# LOC123106054 Apyrase, Triticum aestivum

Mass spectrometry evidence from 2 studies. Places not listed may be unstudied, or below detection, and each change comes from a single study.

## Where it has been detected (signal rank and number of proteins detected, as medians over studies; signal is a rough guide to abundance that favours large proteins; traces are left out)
  leaf [no. 2300 of 4100 (1 study)]
  root [no. 3800 of 6100 (1 study)]

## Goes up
  leaves of hydroponically grown wheat seedlings (cultivar Leningradskaya 6); drought (20% PEG-6000, 8 days) vs control: 1.4-fold (n=3)